## GOLD domain-containing protein (C4B63_44g169), Trypanosoma cruzi

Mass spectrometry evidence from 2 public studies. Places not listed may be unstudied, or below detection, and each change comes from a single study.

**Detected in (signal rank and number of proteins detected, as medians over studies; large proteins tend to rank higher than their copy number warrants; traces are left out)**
* cultured cells (Trypanosoma cruzi with Rattus norvegicus) | #250 of 3100 (1 study)
* cultured cells | #1100 of 3200 (1 study)
* trypomastigotes | #1000 of 2300 (1 study)

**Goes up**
* metacyclic trypomastigotes vs epimastigotes, in Trypanosoma cruzi Sylvio X10 metacyclic trypomastigotes purified from culture vs Trypanosoma cruzi Sylvio X10 epimastigotes from axenic culture: 1.4× (n=4)
* amastigotes vs epimastigotes, in Trypanosoma cruzi Sylvio X10 amastigotes purified from infected H9-C2 cardiomyocyte cultures vs Trypanosoma cruzi Sylvio X10 epimastigotes from axenic culture: 6.7× (n=4)
* cell-derived trypomastigotes vs epimastigotes, in Trypanosoma cruzi Sylvio X10 cell culture-derived trypomastigotes from infected H9-C2 cardiomyocyte cultures vs Trypanosoma cruzi Sylvio X10 epimastigotes from axenic culture: 6.5× (n=4)